**Arhgef28, Rho guanine nucleotide exchange factor 28 in Mus musculus [P97433]**

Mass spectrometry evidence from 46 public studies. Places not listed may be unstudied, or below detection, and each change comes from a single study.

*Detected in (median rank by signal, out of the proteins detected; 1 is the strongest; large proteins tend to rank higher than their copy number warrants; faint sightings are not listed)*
• kidney tubules; #1600 of 5600 (1 study)
• nucleus pulposus; #1400 of 4300 (1 study)
• cortex; #1200 of 2500 (1 study)
• podocytes; #2100 of 7400 (1 study)
• brain; #3400 of 8600 (4 studies, 2600 to 5000)
• iKras PDAC cells; #2700 of 5100 (1 study)
• pancreas; #3400 of 7900 (1 study)
• Neuro-2a cells; #2800 of 5200 (2 studies, 790 to 4900)
• fibroblasts; #3700 of 7900 (1 study)
• kidney; #3400 of 5700 (9 studies, middle half 3200 to 3900)
• hippocampus; #3200 of 5000 (3 studies, 1800 to 4700)
• colon epithelial cells; #4000 of 7700 (1 study)
• colon; #4400 of 8800 (1 study)
• lung; #4400 of 8800 (4 studies, 2000 to 5100)
• Hepa 1-6 cells; #4200 of 7800 (1 study)
• hepatoma cells; #4800 of 8600 (1 study)
• lung fibroblasts; #4400 of 7100 (1 study)
• embryonic fibroblasts; #5100 of 8800 (3 studies, 2700 to 6200)
• colon epithelium (Mus musculus with Citrobacter rodentium); #4300 of 6300 (1 study)
• subcutaneous adipose tissue; #5600 of 8700 (1 study)
• cortical neurons; #5600 of 8600 (1 study)
• ovary; #5400 of 7900 (1 study)
• visceral adipose tissue; #5800 of 8700 (1 study)
• cerebral cortex; #6000 of 8600 (1 study)
• glomeruli; #6400 of 9700 (1 study)

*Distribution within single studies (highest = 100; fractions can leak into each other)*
• cerebellum 100, hippocampus 15, cerebral cortex 7

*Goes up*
• 4 weeks vs 1 week of age — kidney of C57BL/6J mice — 1.7-fold (n=10)
• 4 weeks vs 1 week of age — liver of C57BL/6J mice — 3.6-fold (n=10)
• IL-4 vs untreated — cultured primary mouse mast cells — 1.7-fold (n=4)
• IgE and IL-4 vs untreated — cultured primary mouse mast cells — 1.6-fold (n=4)
• beta-cell Vps41 knockout vs floxed control — pancreatic islets of female mice — 2.9-fold (n=3)

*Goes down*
• CYLD-deficient vs wild-type, day 3 of reprogramming — mouse embryonic fibroblasts and early iPSC colonies during reprogramming with Yamanaka factors — quantified only in WT day 3 (n=3)
• 6-AN/Cys@ZIF-8 (24 h) vs untreated — mouse Hepa1-6 hepatoma cells — 1.5-fold (n=4)
• postnatal day 5 vs day 2 — oocytes isolated from mouse ovaries — quantified only in P2 (n=6)

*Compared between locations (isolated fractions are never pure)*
• GFP-positive interneurons vs GFP-negative cells, both from sham mice — Mus musculus — 4.1-fold higher (n=6)
• kidney vs liver, ZT10 — Mus musculus nuclear extract — 2.4-fold higher (n=3)

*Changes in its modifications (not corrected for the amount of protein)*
• S512 phosphorylation (P97433): HBSS starvation (1 h) vs fed DMEM, in ULK1-re-expressing cells — ULK1/ULK2 double knockout mouse embryonic fibroblasts — 1.9-fold higher (n=5)